# pmk-1 (Mitogen-activated protein kinase pmk-1), Caenorhabditis elegans

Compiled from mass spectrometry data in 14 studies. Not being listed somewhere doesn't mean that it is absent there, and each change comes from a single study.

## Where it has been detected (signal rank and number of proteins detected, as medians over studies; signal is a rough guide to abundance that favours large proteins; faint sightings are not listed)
- young adult; no. 2000 of 4900 (1 study)
- larva; no. 2100 of 3300 (1 study)
- dauer larva; no. 2100 of 3100 (1 study)
- whole animal; no. 2700 of 5000 (3 studies, 2500 to 3100)
- whole organism; no. 2800 of 4800 (4 studies, 1900 to 3500)
- L4 larva; no. 3300 of 6000 (1 study)
- whole body; no. 3500 of 5200 (5 studies, 2000 to 3600)

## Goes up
- whole Caenorhabditis elegans worms; ufd-3 mutant vs wild type: 1.7-fold (n=3)